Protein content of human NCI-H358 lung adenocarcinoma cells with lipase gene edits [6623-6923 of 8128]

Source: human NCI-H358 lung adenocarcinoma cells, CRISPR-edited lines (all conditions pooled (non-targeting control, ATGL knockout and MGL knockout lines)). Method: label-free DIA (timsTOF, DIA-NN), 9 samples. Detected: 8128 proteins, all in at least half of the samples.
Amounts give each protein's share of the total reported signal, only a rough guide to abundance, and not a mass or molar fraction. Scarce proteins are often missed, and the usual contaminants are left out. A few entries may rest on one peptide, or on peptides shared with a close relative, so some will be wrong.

6623. PHAF1, Phagosome assembly factor 1 [Q9BSU1]  9.2 ppm
6624. NETO2, Neuropilin and tolloid-like protein 2 [Q8NC67]  9.2 ppm
6625. SNX16, Sorting nexin-16 [P57768]  9.2 ppm
6626. FITM2, Acyl-coenzyme A diphosphatase FITM2 [Q8N6M3]  9.1 ppm
6627. GK/GK3, Glycerol kinase [P32189]  9.1 ppm
6628. LPIN2, Phosphatidate phosphatase LPIN2 [Q92539]  9.1 ppm
6629. OXNAD1, Oxidoreductase NAD-binding domain-containing protein 1 [Q96HP4]  9.1 ppm
6630. DCAF10, DDB1- and CUL4-associated factor 10 [Q5QP82]  9.1 ppm
6631. MALSU1, Mitochondrial assembly of ribosomal large subunit protein 1 [Q96EH3]  9.1 ppm
6632. ABHD17C, Alpha/beta hydrolase domain-containing protein 17C [Q6PCB6]  9.1 ppm
6633. CENPL, Centromere protein L [Q8N0S6]  9.1 ppm
6634. TAF1A, TATA box-binding protein-associated factor RNA polymerase I subunit A [Q15573]  9.1 ppm
6635. KIF13A, Kinesin-like protein KIF13A [Q9H1H9]  9.1 ppm
6636. B4GALT3, Beta-1,4-galactosyltransferase 3 [O60512]  9.1 ppm
6637. NFATC4, Nuclear factor of activated T-cells, cytoplasmic 4 [Q14934]  9.1 ppm
6638. UBOX5, RING finger protein 37 [O94941]  9.1 ppm
6639. MICALL2, MICAL-like protein 2 [Q8IY33]  9.1 ppm
6640. MAP3K11, Mitogen-activated protein kinase kinase kinase 11 [Q16584]  9.1 ppm
6641. SH2B1, SH2B adapter protein 1 [Q9NRF2]  9.1 ppm
6642. PNMA1, Paraneoplastic antigen Ma1 [Q8ND90]  9.1 ppm
6643. TAF8, Transcription initiation factor TFIID subunit 8 [Q7Z7C8]  9.1 ppm
6644. FPGT, Fucose-1-phosphate guanylyltransferase [O14772]  9.1 ppm
6645. PIAS3, E3 SUMO-protein ligase PIAS3 [Q9Y6X2]  9.1 ppm
6646. KDM4B, Lysine-specific demethylase 4B [O94953]  9.1 ppm
6647. BLOC1S2, Biogenesis of lysosome-related organelles complex 1 subunit 2 [Q6QNY1]  9.1 ppm
6648. MAPK7, Mitogen-activated protein kinase 7 [Q13164]  9.1 ppm
6649. TMEM41B, Transmembrane protein 41B [Q5BJD5]  9 ppm
6650. ZRSR2P1/ZRSR2, U2 small nuclear ribonucleoprotein auxiliary factor 35 kDa subunit-related protein 1 [Q15695]  9 ppm
6651. TTC17, Tetratricopeptide repeat protein 17 [Q96AE7]  9 ppm
6652. KHDC4, KH homology domain-containing protein 4 [Q7Z7F0]  9 ppm
6653. MAN2B2, Epididymis-specific alpha-mannosidase [Q9Y2E5]  9 ppm
6654. LMBRD2, G-protein coupled receptor-associated protein LMBRD2 [Q68DH5]  9 ppm
6655. FOSL2, Fos-related antigen 2 [P15408]  9 ppm
6656. ARMC5, Armadillo repeat-containing protein 5 [Q96C12]  9 ppm
6657. VEZF1, Vascular endothelial zinc finger 1 [Q14119]  9 ppm
6658. SAMD9L, Sterile alpha motif domain-containing protein 9-like [Q8IVG5]  9 ppm
6659. BOD1, Biorientation of chromosomes in cell division protein 1 [Q96IK1]  9 ppm
6660. RAD1, Cell cycle checkpoint protein RAD1 [O60671]  9 ppm
6661. CNEP1R1, Nuclear envelope phosphatase-regulatory subunit 1 [Q8N9A8]  9 ppm
6662. ATXN7, Ataxin-7 [O15265]  9 ppm
6663. WDR7, WD repeat-containing protein 7 [Q9Y4E6]  9 ppm
6664. PTPRG, Receptor-type tyrosine-protein phosphatase gamma [P23470]  9 ppm
6665. USP37, Ubiquitin carboxyl-terminal hydrolase 37 [Q86T82]  9 ppm
6666. PCDHB2, Protocadherin beta-2 [Q9Y5E7]  9 ppm
6667. ERBB3, Receptor tyrosine-protein kinase erbB-3 [P21860]  9 ppm
6668. MCM8, DNA helicase MCM8 [Q9UJA3]  9 ppm
6669. ATXN1, Ataxin-1 [P54253]  9 ppm
6670. RWDD1, RWD domain-containing protein 1 [Q9H446]  9 ppm
6671. UQCC5, Ubiquinol-cytochrome c reductase complex assembly factor 5 [Q8WVI0]  8.9 ppm
6672. KCNAB2, Voltage-gated potassium channel subunit beta-2 [Q13303]  8.9 ppm
6673. DOT1L, Histone-lysine N-methyltransferase, H3 lysine-79 specific [Q8TEK3]  8.9 ppm
6674. PIP4K2B, Phosphatidylinositol 5-phosphate 4-kinase type-2 beta [P78356]  8.9 ppm
6675. ANTXR2, Anthrax toxin receptor 2 [P58335]  8.9 ppm
6676. ZBTB9, Zinc finger and BTB domain-containing protein 9 [Q96C00]  8.9 ppm
6677. ASPM, Abnormal spindle-like microcephaly-associated protein [Q8IZT6]  8.9 ppm
6678. INTS12, Integrator complex subunit 12 [Q96CB8]  8.9 ppm
6679. SLX4IP, Protein SLX4IP [Q5VYV7]  8.9 ppm
6680. XPR1, Solute carrier family 53 member 1 [Q9UBH6]  8.9 ppm
6681. IBTK, Inhibitor of Bruton tyrosine kinase [Q9P2D0]  8.9 ppm
6682. ERCC5, DNA excision repair protein ERCC-5 [P28715]  8.9 ppm
6683. APPBP2, Amyloid protein-binding protein 2 [Q92624]  8.9 ppm
6684. C1orf43, Protein C1orf43 [Q9BWL3]  8.9 ppm
6685. ARHGAP11A, Rho GTPase-activating protein 11A [Q6P4F7]  8.9 ppm
6686. ANKRD13A, Ankyrin repeat domain-containing protein 13A [Q8IZ07]  8.9 ppm
6687. NFATC3, Nuclear factor of activated T-cells, cytoplasmic 3 [Q12968]  8.9 ppm
6688. MKLN1, Muskelin [Q9UL63]  8.9 ppm
6689. KCTD6, BTB/POZ domain-containing protein KCTD6 [Q8NC69]  8.9 ppm
6690. EEF2K, Eukaryotic elongation factor 2 kinase [O00418]  8.8 ppm
6691. MPP7, MAGUK p55 subfamily member 7 [Q5T2T1]  8.8 ppm
6692. LDAF1, Lipid droplet assembly factor 1 [Q96B96]  8.8 ppm
6693. BORCS7, BLOC-1-related complex subunit 7 [Q96B45]  8.8 ppm
6694. DYNC2LI1, Cytoplasmic dynein 2 light intermediate chain 1 [Q8TCX1]  8.8 ppm
6695. KANSL1, KAT8 regulatory NSL complex subunit 1 [Q7Z3B3]  8.8 ppm
6696. PKLR, Pyruvate kinase PKLR [P30613]  8.8 ppm
6697. SPATA20, Spermatogenesis-associated protein 20 [Q8TB22]  8.8 ppm
6698. PLAAT3, Phospholipase A and acyltransferase 3 [P53816]  8.8 ppm
6699. PRICKLE3, Prickle planar cell polarity protein 3 [O43900]  8.8 ppm
6700. PRPF18, Pre-mRNA-splicing factor 18 [Q99633]  8.8 ppm
6701. RAPGEF1, Rap guanine nucleotide exchange factor 1 [Q13905]  8.8 ppm
6702. DENND4B, DENN domain-containing protein 4B [O75064]  8.8 ppm
6703. PARVB, Beta-parvin [Q9HBI1]  8.8 ppm
6704. MRC2, C-type mannose receptor 2 [Q9UBG0]  8.8 ppm
6705. STK4, Serine/threonine-protein kinase 4 [Q13043]  8.7 ppm
6706. YY2, Transcription factor YY2 [O15391]  8.7 ppm
6707. CUEDC2, CUE domain-containing protein 2 [Q9H467]  8.7 ppm
6708. DCP2, m7GpppN-mRNA hydrolase [Q8IU60]  8.7 ppm
6709. TAF5L, TAF5-like RNA polymerase II p300/CBP-associated factor-associated factor 65 kDa subunit 5L [O75529]  8.7 ppm
6710. PIK3R2, Phosphatidylinositol 3-kinase regulatory subunit beta [O00459]  8.7 ppm
6711. IDS, Iduronate 2-sulfatase [P22304]  8.7 ppm
6712. SLC46A1, Proton-coupled folate transporter [Q96NT5]  8.7 ppm
6713. PEAK1, Inactive tyrosine-protein kinase PEAK1 [Q9H792]  8.7 ppm
6714. ABCD4, Lysosomal cobalamin transporter ABCD4 [O14678]  8.7 ppm
6715. ASB9, Ankyrin repeat and SOCS box protein 9 [Q96DX5]  8.7 ppm
6716. JMJD7, Bifunctional peptidase and (3S)-lysyl hydroxylase JMJD7 [P0C870]  8.7 ppm
6717. SLC35E1, Solute carrier family 35 member E1 [Q96K37]  8.7 ppm
6718. PIBF1, Progesterone-induced-blocking factor 1 [Q8WXW3]  8.7 ppm
6719. CARD10, Caspase recruitment domain-containing protein 10 [Q9BWT7]  8.7 ppm
6720. PPFIA3, Liprin-alpha-3 [O75145]  8.7 ppm
6721. ARHGEF3, Rho guanine nucleotide exchange factor 3 [Q9NR81]  8.6 ppm
6722. CBLB, E3 ubiquitin-protein ligase CBL-B [Q13191]  8.6 ppm
6723. MRM2, rRNA methyltransferase 2, mitochondrial [Q9UI43]  8.6 ppm
6724. MGLL, Monoglyceride lipase [Q99685]  8.6 ppm
6725. NEK4, Serine/threonine-protein kinase Nek4 [P51957]  8.6 ppm
6726. KIF20B, Kinesin-like protein KIF20B [Q96Q89]  8.6 ppm
6727. ELP6, Elongator complex protein 6 [Q0PNE2]  8.6 ppm
6728. TIAM1, Rho guanine nucleotide exchange factor TIAM1 [Q13009]  8.6 ppm
6729. MKNK2, MAP kinase-interacting serine/threonine-protein kinase 2 [Q9HBH9]  8.6 ppm
6730. MECOM, Histone-lysine N-methyltransferase MECOM [Q03112]  8.6 ppm
6731. GXYLT1, Glucoside xylosyltransferase 1 [Q4G148]  8.6 ppm
6732. FAIM, Fas apoptotic inhibitory molecule 1 [Q9NVQ4]  8.6 ppm
6733. PLSCR1, Phospholipid scramblase 1 [O15162]  8.6 ppm
6734. DEPDC5, GATOR1 complex protein DEPDC5 [O75140]  8.6 ppm
6735. YIF1B, Protein YIF1B [Q5BJH7]  8.6 ppm
6736. CEACAM1, Cell adhesion molecule CEACAM1 [P13688]  8.6 ppm
6737. NR2F2, COUP transcription factor 2 [P24468]  8.6 ppm
6738. ARHGAP10, Rho GTPase-activating protein 10 [A1A4S6]  8.6 ppm
6739. KIF1C, Kinesin-like protein KIF1C [O43896]  8.6 ppm
6740. TRAF6, TNF receptor-associated factor 6 [Q9Y4K3]  8.6 ppm
6741. EIF2AK3, Eukaryotic translation initiation factor 2-alpha kinase 3 [Q9NZJ5]  8.6 ppm
6742. TMT1B, Thiol S-methyltransferase TMT1B [Q6UX53]  8.6 ppm
6743. SCML2, Sex comb on midleg-like protein 2 [Q9UQR0]  8.5 ppm
6744. VARS2, Valine--tRNA ligase, mitochondrial [Q5ST30]  8.5 ppm
6745. ZNF48, Zinc finger protein 48 [Q96MX3]  8.5 ppm
6746. ARMH3, Armadillo-like helical domain-containing protein 3 [Q5T2E6]  8.5 ppm
6747. CD40, Tumor necrosis factor receptor superfamily member 5 [P25942]  8.5 ppm
6748. SIRT3, NAD-dependent protein deacetylase sirtuin-3, mitochondrial [Q9NTG7]  8.5 ppm
6749. FBXL17, F-box/LRR-repeat protein 17 [Q9UF56]  8.5 ppm
6750. ANAPC13, Anaphase-promoting complex subunit 13 [Q9BS18]  8.5 ppm
6751. LEPROTL1, Leptin receptor overlapping transcript-like 1 [O95214]  8.5 ppm
6752. ZDHHC7, Palmitoyltransferase ZDHHC7 [Q9NXF8]  8.5 ppm
6753. PPIP5K1, Inositol hexakisphosphate and diphosphoinositol-pentakisphosphate kinase 1 [Q6PFW1]  8.5 ppm
6754. SDHAF2, Succinate dehydrogenase assembly factor 2, mitochondrial [Q9NX18]  8.5 ppm
6755. PTEN, Phosphatidylinositol 3,4,5-trisphosphate 3-phosphatase and dual-specificity protein phosphatase PTEN [P60484]  8.5 ppm
6756. AGMAT, Guanidino acid hydrolase, mitochondrial [Q9BSE5]  8.5 ppm
6757. CACTIN, Splicing factor Cactin [Q8WUQ7]  8.5 ppm
6758. SPHK2, Sphingosine kinase 2 [Q9NRA0]  8.5 ppm
6759. FBXW5, F-box/WD repeat-containing protein 5 [Q969U6]  8.5 ppm
6760. SUMF1, Formylglycine-generating enzyme [Q8NBK3]  8.5 ppm
6761. RABEP1, Rab GTPase-binding effector protein 1 [Q15276]  8.5 ppm
6762. RESF1, Retroelement silencing factor 1 [Q9HCM1]  8.5 ppm
6763. SPINDOC, Spindlin interactor and repressor of chromatin-binding protein [Q9BUA3]  8.5 ppm
6764. KLHL18, Kelch-like protein 18 [O94889]  8.5 ppm
6765. AP4B1, AP-4 complex subunit beta-1 [Q9Y6B7]  8.5 ppm
6766. CLU, Clusterin [P10909]  8.5 ppm
6767. TBC1D25, TBC1 domain family member 25 [Q3MII6]  8.5 ppm
6768. LIMK2, LIM domain kinase 2 [P53671]  8.5 ppm
6769. ARHGAP32, Rho GTPase-activating protein 32 [A7KAX9]  8.5 ppm
6770. PMS2P11, Putative postmeiotic segregation increased 2-like protein 11 [Q13670]  8.5 ppm
6771. L3MBTL2, Lethal(3)malignant brain tumor-like protein 2 [Q969R5]  8.4 ppm
6772. ARFGEF3, Brefeldin A-inhibited guanine nucleotide-exchange protein 3 [Q5TH69]  8.4 ppm
6773. PPP1R37, Protein phosphatase 1 regulatory subunit 37 [O75864]  8.4 ppm
6774. GEN1, Flap endonuclease GEN homolog 1 [Q17RS7]  8.4 ppm
6775. PRKD1, Serine/threonine-protein kinase D1 [Q15139]  8.4 ppm
6776. NGRN, Neugrin [Q9NPE2]  8.4 ppm
6777. CYP2S1, Cytochrome P450 2S1 [Q96SQ9]  8.4 ppm
6778. SLC25A21, Mitochondrial 2-oxodicarboxylate carrier [Q9BQT8]  8.4 ppm
6779. MT1E, Metallothionein-1E [P04732]  8.4 ppm
6780. MRPL52, Large ribosomal subunit protein mL52 [Q86TS9]  8.4 ppm
6781. RUNDC1, RUN domain-containing protein 1 [Q96C34]  8.4 ppm
6782. SLC1A1, Excitatory amino acid transporter 3 [P43005]  8.4 ppm
6783. MAF1, Repressor of RNA polymerase III transcription MAF1 homolog [Q9H063]  8.4 ppm
6784. RPS6KA5, Ribosomal protein S6 kinase alpha-5 [O75582]  8.4 ppm
6785. ATRIP, ATR-interacting protein [Q8WXE1]  8.4 ppm
6786. FHIP1B, FHF complex subunit HOOK-interacting protein 1B [Q8N612]  8.4 ppm
6787. NPAT, Protein NPAT [Q14207]  8.3 ppm
6788. EEF2KMT, Protein-lysine N-methyltransferase EEF2KMT [Q96G04]  8.3 ppm
6789. ZDHHC6, Palmitoyltransferase ZDHHC6 [Q9H6R6]  8.3 ppm
6790. ACP3, Prostatic acid phosphatase [P15309]  8.3 ppm
6791. MINK1, Misshapen-like kinase 1 [Q8N4C8]  8.3 ppm
6792. ZNF146, Zinc finger protein OZF [Q15072]  8.3 ppm
6793. ETFRF1, Electron transfer flavoprotein regulatory factor 1 [Q6IPR1]  8.3 ppm
6794. PKNOX1, Homeobox protein PKNOX1 [P55347]  8.3 ppm
6795. RFWD3, E3 ubiquitin-protein ligase RFWD3 [Q6PCD5]  8.3 ppm
6796. CFAP36, Cilia- and flagella-associated protein 36 [Q96G28]  8.3 ppm
6797. MCM10, Protein MCM10 homolog [Q7L590]  8.3 ppm
6798. RAD9A, Cell cycle checkpoint control protein RAD9A [Q99638]  8.3 ppm
6799. TCF3, Transcription factor E2-alpha [P15923]  8.3 ppm
6800. CYP20A1, Cytochrome P450 20A1 [Q6UW02]  8.3 ppm
6801. SP140L, Nuclear body protein SP140-like protein [Q9H930]  8.3 ppm
6802. TTC39B, Tetratricopeptide repeat protein 39B [Q5VTQ0]  8.3 ppm
6803. ACAD11, Acyl-CoA dehydrogenase family member 11 [Q709F0]  8.3 ppm
6804. PLCD1, 1-phosphatidylinositol 4,5-bisphosphate phosphodiesterase delta-1 [P51178]  8.3 ppm
6805. SHOC2, Leucine-rich repeat protein SHOC-2 [Q9UQ13]  8.3 ppm
6806. ZDHHC12, Palmitoyltransferase ZDHHC12 [Q96GR4]  8.3 ppm
6807. WHR1, Winged helix repair factor 1 [P49842]  8.3 ppm
6808. C19orf12, Protein C19orf12 [Q9NSK7]  8.3 ppm
6809. SPTLC3, Serine palmitoyltransferase 3 [Q9NUV7]  8.3 ppm
6810. SPICE1, Spindle and centriole-associated protein 1 [Q8N0Z3]  8.3 ppm
6811. BMI1, Polycomb complex protein BMI-1 [P35226]  8.3 ppm
6812. SGO2, Shugoshin 2 [Q562F6]  8.3 ppm
6813. MTRR, Methionine synthase reductase [Q9UBK8]  8.2 ppm
6814. DNAJB14, DnaJ homolog subfamily B member 14 [Q8TBM8]  8.2 ppm
6815. CRADD, Death domain-containing protein CRADD [P78560]  8.2 ppm
6816. DOK1, Docking protein 1 [Q99704]  8.2 ppm
6817. EVI2B, Protein EVI2B [P34910]  8.2 ppm
6818. LRRC8D, Volume-regulated anion channel subunit LRRC8D [Q7L1W4]  8.2 ppm
6819. DENND6A, Protein DENND6A [Q8IWF6]  8.2 ppm
6820. FAM13A, Protein FAM13A [O94988]  8.2 ppm
6821. ZKSCAN4, Zinc finger protein with KRAB and SCAN domains 4 [Q969J2]  8.2 ppm
6822. RGL2, Ral guanine nucleotide dissociation stimulator-like 2 [O15211]  8.2 ppm
6823. PAN3, PAN2-PAN3 deadenylation complex subunit PAN3 [Q58A45]  8.2 ppm
6824. RALGAPA2, Ral GTPase-activating protein subunit alpha-2 [Q2PPJ7]  8.2 ppm
6825. TERF1, Telomeric repeat-binding factor 1 [P54274]  8.2 ppm
6826. SUCO, SUN domain-containing ossification factor [Q9UBS9]  8.2 ppm
6827. RHOD, Rho-related GTP-binding protein RhoD [O00212]  8.2 ppm
6828. TMPRSS11E, Transmembrane protease serine 11E [Q9UL52]  8.2 ppm
6829. PADI3, Protein-arginine deiminase type-3 [Q9ULW8]  8.2 ppm
6830. PPP1R14A, Protein phosphatase 1 regulatory subunit 14A [Q96A00]  8.2 ppm
6831. APH1A, Gamma-secretase subunit APH-1A [Q96BI3]  8.2 ppm
6832. TMEM129, E3 ubiquitin-protein ligase TM129 [A0AVI4]  8.2 ppm
6833. MASTL, Serine/threonine-protein kinase greatwall [Q96GX5]  8.2 ppm
6834. SLIT2, Slit homolog 2 protein [O94813]  8.2 ppm
6835. HSP90AB4P, Putative heat shock protein HSP 90-beta 4 [Q58FF6]  8.2 ppm
6836. SINHCAF, SIN3-HDAC complex-associated factor [Q9NP50]  8.1 ppm
6837. SP2, Transcription factor Sp2 [Q02086]  8.1 ppm
6838. NAV2, Neuron navigator 2 [Q8IVL1]  8.1 ppm
6839. HMG20B, SWI/SNF-related matrix-associated actin-dependent regulator of chromatin subfamily E member 1-related [Q9P0W2]  8.1 ppm
6840. SLC19A1, Reduced folate transporter [P41440]  8.1 ppm
6841. F10, Coagulation factor X [P00742]  8.1 ppm
6842. ARHGEF10L, Rho guanine nucleotide exchange factor 10-like protein [Q9HCE6]  8.1 ppm
6843. PUS3, tRNA pseudouridine(38/39) synthase [Q9BZE2]  8.1 ppm
6844. TFPI, Tissue factor pathway inhibitor [P10646]  8.1 ppm
6845. SECISBP2, Selenocysteine insertion sequence-binding protein 2 [Q96T21]  8.1 ppm
6846. POLR1H, DNA-directed RNA polymerase I subunit RPA12 [Q9P1U0]  8.1 ppm
6847. CELSR2, Cadherin EGF LAG seven-pass G-type receptor 2 [Q9HCU4]  8.1 ppm
6848. AFMID, Kynurenine formamidase [Q63HM1]  8.1 ppm
6849. INHBB, Inhibin beta B chain [P09529]  8.1 ppm
6850. SLC39A8, Metal cation symporter ZIP8 [Q9C0K1]  8.1 ppm
6851. PGM5, Phosphoglucomutase-like protein 5 [Q15124]  8.1 ppm
6852. USP54, Ubiquitin carboxyl-terminal hydrolase 54 [Q70EL1]  8.1 ppm
6853. TMEM237, Transmembrane protein 237 [Q96Q45]  8.1 ppm
6854. PARP16, Protein mono-ADP-ribosyltransferase PARP16 [Q8N5Y8]  8.1 ppm
6855. SYNE1, Nesprin-1 [Q8NF91]  8.1 ppm
6856. FBXL20, F-box/LRR-repeat protein 20 [Q96IG2]  8.1 ppm
6857. RSBN1L, Lysine-specific demethylase RSBN1L [Q6PCB5]  8.1 ppm
6858. SPRYD3, SPRY domain-containing protein 3 [Q8NCJ5]  8.1 ppm
6859. ZNF787, Zinc finger protein 787 [Q6DD87]  8.1 ppm
6860. ZNF316, Zinc finger protein 316 [A6NFI3]  8.1 ppm
6861. POMGNT2, Protein O-linked-mannose beta-1,4-N-acetylglucosaminyltransferase 2 [Q8NAT1]  8.1 ppm
6862. SUFU, Suppressor of fused homolog [Q9UMX1]  8.1 ppm
6863. UBIAD1, UbiA prenyltransferase domain-containing protein 1 [Q9Y5Z9]  8.1 ppm
6864. DMD, Dystrophin [P11532]  8.1 ppm
6865. DNAJB2, DnaJ homolog subfamily B member 2 [P25686]  8.1 ppm
6866. NRBP2, Nuclear receptor-binding protein 2 [Q9NSY0]  8 ppm
6867. MTMR4, Phosphatidylinositol-3,5-bisphosphate 3-phosphatase MTMR4 [Q9NYA4]  8 ppm
6868. PPP1R16A, Protein phosphatase 1 regulatory subunit 16A [Q96I34]  8 ppm
6869. FHIP2B, FHF complex subunit HOOK-interacting protein 2B [Q86V87]  8 ppm
6870. HAUS7, HAUS augmin-like complex subunit 7 [Q99871]  8 ppm
6871. RGCC, Regulator of cell cycle RGCC [Q9H4X1]  8 ppm
6872. MERTK, Tyrosine-protein kinase Mer [Q12866]  8 ppm
6873. PPP3CC, Serine/threonine-protein phosphatase 2B catalytic subunit gamma isoform [P48454]  8 ppm
6874. RAB40C, Ras-related protein Rab-40C [Q96S21]  8 ppm
6875. APAF1, Apoptotic protease-activating factor 1 [O14727]  8 ppm
6876. WDR53, WD repeat-containing protein 53 [Q7Z5U6]  8 ppm
6877. ABRAXAS1, BRCA1-A complex subunit Abraxas 1 [Q6UWZ7]  8 ppm
6878. LAMA4, Laminin subunit alpha-4 [Q16363]  8 ppm
6879. RC3H1, Roquin-1 [Q5TC82]  8 ppm
6880. DOP1B, Protein DOP1B [Q9Y3R5]  8 ppm
6881. ADAT2, tRNA-specific adenosine deaminase 2 [Q7Z6V5]  8 ppm
6882. CHD6, Chromodomain-helicase-DNA-binding protein 6 [Q8TD26]  8 ppm
6883. VTI1A, Vesicle transport through interaction with t-SNAREs homolog 1A [Q96AJ9]  8 ppm
6884. ZBTB11, Zinc finger and BTB domain-containing protein 11 [O95625]  8 ppm
6885. USP38, Ubiquitin carboxyl-terminal hydrolase 38 [Q8NB14]  8 ppm
6886. MARCHF6, E3 ubiquitin-protein ligase MARCHF6 [O60337]  8 ppm
6887. HIGD1A, HIG1 domain family member 1A, mitochondrial [Q9Y241]  8 ppm
6888. NKAPD1, Uncharacterized protein NKAPD1 [Q6ZUT1]  8 ppm
6889. GIGYF1, GRB10-interacting GYF protein 1 [O75420]  7.9 ppm
6890. MAP3K6, Mitogen-activated protein kinase kinase kinase 6 [O95382]  7.9 ppm
6891. RNF123, E3 ubiquitin-protein ligase RNF123 [Q5XPI4]  7.9 ppm
6892. ICA1, Islet cell autoantigen 1 [Q05084]  7.9 ppm
6893. TBC1D20, TBC1 domain family member 20 [Q96BZ9]  7.9 ppm
6894. HOMER2, Homer protein homolog 2 [Q9NSB8]  7.9 ppm
6895. ITGA5, Integrin alpha-5 [P08648]  7.9 ppm
6896. RTN4IP1, NAD(P)H oxidoreductase RTN4IP1, mitochondrial [Q8WWV3]  7.9 ppm
6897. FANCB, Fanconi anemia group B protein [Q8NB91]  7.9 ppm
6898. SIKE1, Suppressor of IKBKE 1 [Q9BRV8]  7.9 ppm
6899. WWC3, Protein WWC3 [Q9ULE0]  7.9 ppm
6900. GATAD1, GATA zinc finger domain-containing protein 1 [Q8WUU5]  7.9 ppm
6901. PAK6, Serine/threonine-protein kinase PAK 6 [Q9NQU5]  7.9 ppm
6902. MYO9A, Unconventional myosin-IXa [B2RTY4]  7.9 ppm
6903. Mgu, Uroporphyrinogen-III synthase [P10746]  7.9 ppm
6904. MAGEF1, Melanoma-associated antigen F1 [Q9HAY2]  7.9 ppm
6905. DENND1A, DENN domain-containing protein 1A [Q8TEH3]  7.9 ppm
6906. FAM199X, Protein FAM199X [Q6PEV8]  7.9 ppm
6907. DYM, Dymeclin [Q7RTS9]  7.9 ppm
6908. PLEKHN1, Pleckstrin homology domain-containing family N member 1 [Q494U1]  7.9 ppm
6909. KCTD1, BTB/POZ domain-containing protein KCTD1 [Q719H9]  7.9 ppm
6910. CHDH, Choline dehydrogenase, mitochondrial [Q8NE62]  7.9 ppm
6911. TNRC18, Trinucleotide repeat-containing gene 18 protein [O15417]  7.9 ppm
6912. MIGA1, Mitoguardin 1 [Q8NAN2]  7.9 ppm
6913. MACROH2A2, Core histone macro-H2A.2 [Q9P0M6]  7.9 ppm
6914. SRD5A3, Polyprenal reductase [Q9H8P0]  7.9 ppm
6915. FBXL19, F-box/LRR-repeat protein 19 [Q6PCT2]  7.9 ppm
6916. ZBED6, Zinc finger BED domain-containing protein 6 [P86452]  7.9 ppm
6917. PEDS1, Plasmanylethanolamine desaturase 1 [A5PLL7]  7.8 ppm
6918. MCEE, Methylmalonyl-CoA epimerase, mitochondrial [Q96PE7]  7.8 ppm
6919. GLMP, Glycosylated lysosomal membrane protein [Q8WWB7]  7.8 ppm
6920. MED19, Mediator of RNA polymerase II transcription subunit 19 [A0JLT2]  7.8 ppm
6921. CDCA4, Cell division cycle-associated protein 4 [Q9BXL8]  7.8 ppm
6922. PABIR1, PPP2R1A-PPP2R2A-interacting phosphatase regulator 1 [Q96E09]  7.8 ppm
6923. PDCD7, Programmed cell death protein 7 [Q8N8D1]  7.8 ppm